Title: Cyfip1 (Cytoplasmic FMR1-interacting protein 1), Mus musculus (entries 1 to 201 of 403)

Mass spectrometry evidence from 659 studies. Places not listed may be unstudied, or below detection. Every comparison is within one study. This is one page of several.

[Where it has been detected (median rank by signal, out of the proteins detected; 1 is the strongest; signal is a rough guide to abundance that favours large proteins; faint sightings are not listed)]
• preosteoclasts	no. 170 of 5600 (1 study)
• glomeruli	no. 280 of 9700 (1 study)
• liver endothelial cells	no. 200 of 4100 (1 study)
• glomerular endothelial cells	no. 200 of 4000 (1 study)
• liver sinusoidal endothelial cells	no. 270 of 6500 (1 study)
• B16 cells	no. 260 of 5600 (1 study)
• forebrain	no. 310 of 7600 (1 study)
• dorsal root ganglion macrophages	no. 180 of 1900 (1 study)
• kidney glomerulus	no. 440 of 8800 (1 study)
• ML-1 cells	no. 410 of 7000 (1 study)
• MH22a cells	no. 430 of 6300 (1 study)
• mesangial cells	no. 320 of 3500 (1 study)
• microglia	no. 420 of 5600 (10 studies, middle half 200 to 490)
• peritoneal exudate cells	no. 400 of 4700 (1 study)
• spinal cord macrophages	no. 570 of 8400 (1 study)
• cultured microglia	no. 540 of 7000 (1 study)
• cortical astrocytes	no. 530 of 6500 (1 study)
• KPK cells	no. 430 of 3700 (1 study)
• N9 microglia	no. 610 of 6300 (1 study)
• KP-1 cells	no. 460 of 3600 (1 study)
• LLC cells	no. 580 of 5500 (1 study)
• bone marrow-derived macrophages	no. 480 of 3600 (13 studies, middle half 400 to 680)
• osteoclasts	no. 470 of 3400 (1 study)
• somites	no. 710 of 7500 (1 study)
• peritoneal mast cells	no. 560 of 4700 (1 study)
• bEnd.3 cells	no. 610 of 5300 (2 studies, 540 to 680)
• spinal cord neural stem cells	no. 610 of 5400 (1 study)
• distal colon	no. 650 of 6000 (1 study)
• alveolar type 2 cells	no. 510 of 3700 (1 study)
• lung fibroblasts	no. 710 of 7100 (1 study)
• bone marrow monocytes	no. 540 of 4100 (1 study)
• glomerulus	no. 560 of 4200 (5 studies, 520 to 1400)
• peritoneal macrophages	no. 720 of 6800 (1 study)
• anterior presomitic mesoderm	no. 760 of 7500 (1 study)
• activated B cells	no. 780 of 7800 (2 studies, 530 to 1000)
• bone marrow inflammatory monocytes	no. 750 of 6700 (1 study)
• skin fibroblasts	no. 690 of 5400 (1 study)
• thoracic aorta	no. 840 of 7900 (1 study)
• iKras PDAC cells	no. 690 of 5100 (1 study)
• podocytes	no. 710 of 5500 (2 studies, 550 to 870)
• posterior presomitic mesoderm	no. 830 of 7400 (1 study)
• gastric epithelial cells	no. 640 of 4400 (1 study)
• colon (Mus musculus with Citrobacter rodentium)	no. 680 of 4700 (1 study)
• proximal colon	no. 760 of 5900 (1 study)
• pericytes	no. 700 of 5000 (1 study)
• fibroblasts	no. 800 of 6400 (2 studies, 470 to 1100)
• AML cells	no. 750 of 5600 (1 study)
• alveolar macrophages	no. 640 of 4000 (1 study)
• hepatocellular carcinoma tumor	no. 340 of 1100 (1 study)
• cytotoxic T cells	no. 850 of 6800 (3 studies, 800 to 1200)
• dentate gyrus	no. 640 of 3800 (2 studies, 620 to 660)
• immortalized macrophages	no. 610 of 3400 (2 studies, 510 to 710)
• lung	no. 800 of 5700 (19 studies, middle half 620 to 940)
• hippocampal slice culture	no. 460 of 1800 (1 study)
• mini-oocytes	no. 860 of 6000 (1 study)
• Hoxb8-derived macrophages	no. 800 of 5100 (2 studies, 720 to 880)
• CLU177 cells	no. 720 of 4100 (1 study)
• tenocytes	no. 890 of 6200 (1 study)
• IMG microglial cells	no. 1000 of 7700 (2 studies, 840 to 1200)
• stomach	no. 1000 of 7700 (3 studies, 870 to 1100)
• midbrain	no. 820 of 5100 (1 study)
• lung tumor	no. 820 of 5000 (2 studies, 530 to 1100)
• macrophages	no. 860 of 5500 (2 studies, 580 to 1100)
• hypothalamus	no. 920 of 6200 (6 studies, 780 to 2000)
• MutuDC cells	no. 950 of 6400 (1 study)
• thymus	no. 1100 of 7900 (2 studies, 920 to 1200)
• diaphragm	no. 940 of 6100 (1 study)
• back skin	no. 720 of 3600 (1 study)
• visceral adipose tissue	no. 1200 of 8700 (1 study)
• NIH-3T3 cells	no. 920 of 5300 (6 studies, 580 to 1800)
• gonadal white adipocytes	no. 1100 of 7600 (1 study)
• lung endothelial cells	no. 390 of 900 (1 study)
• NSC-34 cells	no. 1000 of 6300 (1 study)
• pancreas	no. 1100 of 7000 (3 studies, 1000 to 2300)
• head	no. 990 of 5800 (1 study)
• lens fiber cells	no. 630 of 2300 (1 study)
• circle of Willis	no. 830 of 4000 (1 study)
• bone marrow	no. 1000 of 6200 (3 studies, 920 to 1200)
• ileum	no. 820 of 3800 (2 studies, 710 to 930)
• cardiac endothelial cells	no. 610 of 2100 (1 study)
• hippocampal neurons	no. 1100 of 7300 (2 studies, 1100 to 1200)
• embryonic cerebral cortex	no. 1000 of 6200 (2 studies, 760 to 1300)
• RAW264.7 cells (Mus musculus with Streptococcus suis)	no. 710 of 2800 (1 study)
• cortical thymic epithelial cells	no. 720 of 2900 (1 study)
• hepatoma cells	no. 1300 of 8600 (1 study)
• forepaw	no. 800 of 3500 (1 study)
• gastruloids	no. 970 of 5000 (1 study)
• spinal cord stem cell cultures	no. 970 of 4900 (1 study)
• C2C12 cells	no. 1200 of 7200 (1 study)
• large intestine	no. 1200 of 7300 (1 study)
• saliva	no. 740 of 2700 (1 study)
• spleen T cells	no. 820 of 3300 (1 study)
• mIMCD-3 cells	no. 1000 of 5100 (2 studies, 570 to 1500)
• hippocampus	no. 930 of 4300 (38 studies, middle half 780 to 1300)
• embryonic fibroblasts	no. 1100 of 5500 (25 studies, middle half 790 to 1400)
• bone marrow-derived dendritic cells (Mus musculus with Murine coronavirus)	no. 730 of 2600 (1 study)
• bone marrow-derived macrophages (Mus musculus with Mycobacterium avium)	no. 670 of 2100 (1 study)
• corpus callosum	no. 1000 of 5100 (2 studies, 260 to 1800)
• RAW264.7 cells	no. 1000 of 5100 (4 studies, 580 to 1600)
• colon	no. 900 of 3700 (10 studies, middle half 820 to 1200)
• bone marrow-derived dendritic cells	no. 800 of 2900 (2 studies, 660 to 930)
• cortical neurons (Mus musculus with West Nile virus)	no. 1000 of 4800 (1 study)
• tear fluid	no. 540 of 1300 (2 studies, 420 to 670)
• embryo head	no. 1300 of 7400 (1 study)
• brain endothelial cells	no. 920 of 3700 (6 studies, 340 to 1500)
• adipose tissue	no. 1200 of 6500 (1 study)
• submandibular gland	no. 940 of 3900 (1 study)
• LM3 cells	no. 1200 of 5800 (1 study)
• skeletal muscle endothelial cells	no. 440 of 810 (1 study)
• sciatic nerve	no. 880 of 3300 (3 studies, 440 to 1800)
• tail tendon	no. 740 of 2300 (1 study)
• leukemia stem cells	no. 1200 of 6100 (2 studies, 660 to 1800)
• colon epithelial cells	no. 1100 of 4700 (5 studies, 680 to 1500)
• aortic arch	no. 690 of 1900 (2 studies, 450 to 920)
• heart endothelial cells	no. 450 of 820 (1 study)
• cortical GFP-negative cells	no. 1000 of 3900 (2 studies, 730 to 1300)
• thalamus	no. 1500 of 8800 (1 study)
• astrocytes	no. 1300 of 6800 (2 studies, 610 to 2000)
• neural progenitor cells	no. 1100 of 4600 (2 studies, 820 to 1400)
• liver-recruited macrophages	no. 1100 of 4600 (1 study)
• spleen	no. 1300 of 6600 (11 studies, middle half 870 to 1600)
• cerebellum	no. 1100 of 4500 (10 studies, middle half 700 to 1500)
• aorta	no. 1000 of 3600 (5 studies, 610 to 1400)
• intestinal epithelial cells	no. 1400 of 7300 (1 study)
• small intestine	no. 1300 of 6000 (2 studies, 1300 to 1400)
• J774A.1 cells	no. 1300 of 5900 (1 study)
• embryo	no. 1200 of 5400 (2 studies, 1000 to 1400)
• Th17 cells	no. 940 of 3100 (1 study)
• striatum	no. 1300 of 5700 (7 studies, 340 to 2400)
• MEF cells	no. 1200 of 5100 (1 study)
• pluripotent stem cells	no. 1400 of 7000 (1 study)
• ovary	no. 1400 of 6900 (2 studies, 200 to 2600)
• muscle satellite cells	no. 890 of 2700 (1 study)
• brain	no. 1300 of 5400 (39 studies, middle half 860 to 1500)
• intestinal organoids	no. 1300 of 5300 (2 studies, 1000 to 1500)
• sublingual gland	no. 1100 of 3900 (1 study)
• cerebral microvessels	no. 860 of 2300 (1 study)
• superior mesenteric artery	no. 880 of 2400 (1 study)
• late 2-cell embryo	no. 1300 of 5200 (2 studies)
• skin	no. 940 of 2700 (3 studies, 840 to 1700)
• retinal progenitor cells	no. 1200 of 4700 (1 study)
• cancer-associated fibroblasts	no. 1400 of 5500 (1 study)
• cornea	no. 610 of 1100 (1 study)
• late 1-cell embryo	no. 1300 of 5200 (2 studies, 1300 to 1400)
• immortalized bone marrow-derived macrophages	no. 1200 of 4400 (5 studies, 640 to 2300)
• GT1-7 cells	no. 1100 of 3700 (1 study)
• reprogrammed hepatocytes	no. 1200 of 3800 (1 study)
• splenic red pulp macrophages	no. 1500 of 6400 (1 study)
• cecum	no. 1200 of 4200 (1 study)
• medial prefrontal cortex	no. 920 of 2400 (1 study)
• lung adenocarcinoma cells	no. 1400 of 5500 (1 study)
• pulmonary artery smooth muscle cells	no. 890 of 2200 (1 study)
• cecal submucosal edema	no. 860 of 2100 (1 study)
• intestinal crypts	no. 1200 of 3800 (2 studies, 960 to 1400)
• nucleus pulposus	no. 1200 of 4300 (1 study)
• B16-F10 cells	no. 1600 of 7400 (1 study)
• hippocampal graft (Homo sapiens with Mus musculus)	no. 1700 of 7600 (1 study)
• pancreatic cancer cells	no. 1600 of 7100 (1 study)
• lacrimal gland	no. 750 of 1500 (1 study)
• tendon	no. 1100 of 3000 (2 studies, 250 to 1900)
• cerebral cortex	no. 1500 of 5600 (12 studies, middle half 790 to 1600)
• olfactory bulb	no. 1200 of 3600 (3 studies, 910 to 1900)
• neuroblastoma tumor	no. 1800 of 8200 (2 studies, 1800 to 1900)
• full-grown oocytes	no. 1200 of 3800 (2 studies, 850 to 1600)
• muscle stem cells	no. 1500 of 5900 (2 studies, 1300 to 1700)
• primary myoblasts	no. 1400 of 5000 (2 studies, 1400 to 1500)
• BV-2 cells	no. 1600 of 6000 (5 studies, 470 to 2000)
• embryonic stem cells	no. 1400 of 5000 (25 studies, middle half 1000 to 1800)
• MII oocytes	no. 1500 of 5200 (2 studies, 1300 to 1600)
• BMA3.1A7 cells	no. 1500 of 5500 (1 study)
• prefrontal cortex	no. 1500 of 5600 (4 studies, 700 to 1800)
• inhibitory forebrain neurons	no. 1300 of 3800 (1 study)
• Pfa1 cells	no. 1300 of 4100 (1 study)
• subcutaneous white adipose tissue	no. 1600 of 6100 (3 studies, 820 to 1700)
• lung tumor-derived cells	no. 880 of 1800 (1 study)
• suprachiasmatic nucleus	no. 800 of 1500 (1 study)
• lung neutrophils	no. 1300 of 4000 (2 studies, 1100 to 1500)
• reticulocytes	no. 1000 of 2500 (1 study)
• frontal cortex	no. 1500 of 5400 (2 studies, 1200 to 1800)
• colon epithelium (Mus musculus with Citrobacter rodentium)	no. 1700 of 6300 (1 study)
• intestine	no. 1900 of 7800 (2 studies, 1500 to 2200)
• calvarial osteoblasts	no. 1500 of 4800 (1 study)
• jejunum	no. 1600 of 5400 (3 studies, 1300 to 2300)
• blood myeloid cells	no. 1700 of 6000 (1 study)
• MPC3 cells	no. 1100 of 2500 (1 study)
• subcutaneous adipose tissue	no. 1700 of 6200 (2 studies, 1100 to 2300)
• cortex	no. 1600 of 5400 (2 studies, 1500 to 1700)
• kidney (Mus musculus with Mouse kidney parvovirus)	no. 1000 of 2100 (1 study)
• oocytes	no. 1300 of 3600 (4 studies, 580 to 1900)
• neural stem cells	no. 1300 of 3700 (4 studies, 570 to 1700)
• blastocyst	no. 1600 of 5100 (2 studies, 1300 to 1900)
• heart left ventricle	no. 1600 of 5000 (3 studies, 1400 to 2700)
• C2C12 myotubes	no. 1400 of 3800 (3 studies, 1200 to 2000)
• aortic root	no. 1100 of 2400 (1 study)
• Pfa1 embryonic fibroblasts	no. 1200 of 2800 (1 study)
• hepatocytes	no. 1900 of 7100 (2 studies, 1000 to 2800)
• ear dermis	no. 1000 of 2000 (1 study)
• small intestine epithelium	no. 1500 of 4200 (2 studies)
• gonadal adipose tissue	no. 1800 of 6400 (1 study)
• cardiac outflow tract	no. 1800 of 6200 (1 study)
• kidney	no. 1700 of 5500 (22 studies, middle half 1400 to 1800)